# Arabidopsis thaliana CWINV1 – Beta-fructofuranosidase, insoluble isoenzyme CWINV1

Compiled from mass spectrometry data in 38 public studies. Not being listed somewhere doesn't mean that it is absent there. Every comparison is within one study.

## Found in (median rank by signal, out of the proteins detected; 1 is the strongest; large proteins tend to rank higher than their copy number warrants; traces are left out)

- root	#660 of 5700 (6 studies, 390 to 890)
- whole plant	#1400 of 4500 (4 studies, 1100 to 1800)
- seedling	#1400 of 4200 (16 studies, middle half 970 to 2300)
- leaf epidermis (Arabidopsis thaliana with Fusarium graminearum)	#1400 of 3600 (1 study)
- leaf epidermis	#1800 of 3700 (1 study)
- seed	#2700 of 7800 (1 study)
- shoot	#2500 of 6000 (3 studies, 870 to 2800)

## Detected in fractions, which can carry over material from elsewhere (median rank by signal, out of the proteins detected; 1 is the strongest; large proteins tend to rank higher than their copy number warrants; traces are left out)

- root, plasma membrane	#320 of 4800 (1 study)
- rosette, apoplast	#170 of 820 (1 study)
- leaf nuclei, nuclear extract	#270 of 1600 (1 study)
- leaf apoplast, apoplastic fluid (Arabidopsis thaliana with Albugo candida)	#320 of 2000 (1 study)
- leaf apoplast, apoplastic fluid (Arabidopsis thaliana with Albugo laibachii)	#380 of 2000 (1 study)
- leaf, cell wall	#430 of 2300 (1 study)
- leaf apoplast, apoplastic fluid	#360 of 1400 (2 studies, 180 to 530)
- seed, monosomes	#1100 of 6300 (1 study)

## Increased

- pNHP1 line vs wild type — leaves of 28-day-old Arabidopsis thaliana plants — 3.7× (n=3)
- pNHP2 line vs wild type — leaves of 28-day-old Arabidopsis thaliana plants — 4.8× (n=3)
- gnat7 knockout vs wild type — rosette leaves of 7-week-old Arabidopsis thaliana Col-0 plants grown in short days — 1.9× (n=4)
- 150 mM NaCl for 2 days vs untreated, in Col-0 — seedlings of Arabidopsis thaliana Col-0 — 2× (n=3)
- var1-1 mutant vs wild type, under cold stress at 12 °C — whole Arabidopsis thaliana plants — 5.1× (n=3)
- carbon starvation vs control with carbon — Arabidopsis thaliana Col-0 plants — 2.5× (n=4)

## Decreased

- proUBQ10::sfGFP-MfnG (OMY-producing) vs wild type — roots of 14-day-old Arabidopsis thaliana seedlings grown on MS Gelzan plates — 1.6× (n=3)
- cold acclimation vs non-acclimated — apoplastic cell wall-associated proteins extracted with CaCl2 from rosettes of Arabidopsis thaliana accession Col-0 — 1.7× (n=4)
- 96 h white light vs 0 h (etiolated) — whole seedlings of Arabidopsis thaliana Col-0 grown 3 days in the dark — 1.6× (n=3)
- rof1 rof2 double mutant vs wild type, both at 22 °C — rof1 rof2 double mutant Arabidopsis thaliana seedlings vs wild-type Arabidopsis thaliana seedlings — 2.6× (n=3)
- rof1 rof2 double mutant vs wild type, both after heat acclimation at 37 °C — rof1 rof2 double mutant Arabidopsis thaliana seedlings vs wild-type Arabidopsis thaliana seedlings — 2.3× (n=3)
- nitrogen starvation vs control with nitrogen — Arabidopsis thaliana Col-0 plants — 6.9× (n=4)
- carbon starvation vs control with carbon, in atg5 knockout — Arabidopsis thaliana plants — 5.6× (n=4)
- nitrogen starvation vs control with nitrogen, in atg5 knockout — Arabidopsis thaliana plants — 10× (n=4)
- carbon starvation vs control with carbon, in atg7 knockout — Arabidopsis thaliana plants — 3× (n=4); this study has 2 more such comparisons

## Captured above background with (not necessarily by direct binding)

- AtGRP7 RNA-bait pull-down vs empty beads — pull-downs with beads from nucleoplasmic protein extract of Arabidopsis thaliana — 2.9× (n=4)
- ACINUS-TurboID vs TurboID-YFP control — streptavidin pull-downs from 10-day-old Arabidopsis thaliana seedlings — 3.1× (n=3)